== Rhizobium favelukesii Phosphoribosylaminoimidazole-succinocarboxamide synthase (purC3) ==

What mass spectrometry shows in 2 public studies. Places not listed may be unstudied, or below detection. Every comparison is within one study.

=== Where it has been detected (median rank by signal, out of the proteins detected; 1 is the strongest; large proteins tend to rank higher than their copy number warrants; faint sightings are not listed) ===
  cultured cells: #790 of 3300 (1 study)

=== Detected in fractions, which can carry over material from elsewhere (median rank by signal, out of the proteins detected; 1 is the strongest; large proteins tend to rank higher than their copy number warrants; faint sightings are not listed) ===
  cultured cells, cytosol: #340 of 1800 (1 study)
  cultured cells, membranes: #530 of 2800 (1 study)